# bud22, Protein bud22, Schizosaccharomyces pombe

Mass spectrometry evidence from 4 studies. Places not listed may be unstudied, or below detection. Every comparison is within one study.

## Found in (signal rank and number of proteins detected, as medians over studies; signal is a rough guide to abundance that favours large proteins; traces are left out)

- cultured cells — #2300 of 3600 (1 study)

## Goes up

- fission yeast p41-nmt1:slp1 cells grown in EMM | thiamine (5 h, slp1 repression) vs 0 h | 1.6x (n=4)

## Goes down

- Schizosaccharomyces pombe whole-cell lysates | phosphate-free medium for 4 h vs before starvation | 1.4x
- Schizosaccharomyces pombe whole-cell lysates | phosphate-free medium for 8 h vs before starvation | 2x
- Schizosaccharomyces pombe whole-cell lysates | phosphate-free medium for 12 h vs before starvation | 2.1x
- Schizosaccharomyces pombe whole-cell lysates | phosphate-free medium for 24 h vs before starvation | 2.2x
- culture medium of Schizosaccharomyces pombe cells grown in defined synthetic medium for 12 h | phosphate starvation for 12 h vs phosphate-replete medium | 2.1x (n=3)